Flotillin (FLOT1), Macaca fascicularis

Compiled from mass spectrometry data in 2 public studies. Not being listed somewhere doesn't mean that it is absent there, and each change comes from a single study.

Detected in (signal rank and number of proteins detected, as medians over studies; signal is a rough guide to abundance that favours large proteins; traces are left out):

* cerebral cortex [#450 of 5300 (1 study)]
* spinal cord [#460 of 5200 (1 study)]

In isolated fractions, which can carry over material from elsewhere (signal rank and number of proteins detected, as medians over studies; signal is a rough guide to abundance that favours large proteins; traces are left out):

* cerebral cortex, synaptosomes [#520 of 7900 (1 study)]